# N-acetyl-D-glucosamine kinase (CELE_W06B4.2), Caenorhabditis elegans

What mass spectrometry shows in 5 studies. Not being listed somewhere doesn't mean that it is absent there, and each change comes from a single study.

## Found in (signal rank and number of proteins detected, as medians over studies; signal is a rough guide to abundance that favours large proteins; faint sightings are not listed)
* dauer larva; #1900 of 3100 (1 study)
* whole organism; #2800 of 5100 (2 studies, 2800 to 2900)
* young adult; #3800 of 5400 (1 study)

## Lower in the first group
* insoluble protein aggregates from Caenorhabditis elegans; day 6 vs day 0, wild type: quantified only in wt D0 (n=3)